**Mrp4, Multidrug resistance protein 4, Drosophila melanogaster [Q9VGM1]**

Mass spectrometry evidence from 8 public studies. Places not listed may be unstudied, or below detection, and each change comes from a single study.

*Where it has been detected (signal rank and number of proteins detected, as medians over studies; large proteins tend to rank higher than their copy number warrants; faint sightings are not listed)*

S2R+ cells; rank 1400 of 4200 (1 study)
head; rank 3200 of 5300 (3 studies, 1000 to 3900)

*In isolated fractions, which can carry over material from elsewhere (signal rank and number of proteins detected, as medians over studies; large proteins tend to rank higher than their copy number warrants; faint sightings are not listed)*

Kc167 cells, nucleus; rank 310 of 3600 (1 study)
S2 cells, lipid droplets; rank 730 of 4100 (1 study)

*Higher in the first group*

RpS3 heterozygous mutant vs wild type, in wing imaginal discs of third-instar larvae of Drosophila melanogaster: 1.6× (n=3)

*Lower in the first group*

P. entomophila infection (16 h) vs uninfected, in dissected guts of adult female Drosophila melanogaster: 1.6× (n=5)